# PH domain-containing protein (CHLRE_16g653700v5) in Chlamydomonas reinhardtii

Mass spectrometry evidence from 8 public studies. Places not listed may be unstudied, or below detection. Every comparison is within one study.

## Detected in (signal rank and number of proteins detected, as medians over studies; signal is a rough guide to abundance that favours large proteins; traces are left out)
  cultured cells — no. 1700 of 3500 (7 studies, 1300 to 2700)

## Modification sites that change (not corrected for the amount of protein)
  S537 phosphorylation (CHLRE_16g653700v5): Chlamydomonas reinhardtii cells grown photoautotrophically in TP medium (strains CC-124, CC-125 and CC-4375 IFT46::YFP) | high light for 24 h vs normal light | 1.9-fold higher (n=12)
  T618 phosphorylation (CHLRE_16g653700v5): Chlamydomonas reinhardtii cells grown photoautotrophically in TP medium (strains CC-124, CC-125 and CC-4375 IFT46::YFP) | high light for 24 h vs normal light | 2.9-fold higher (n=12)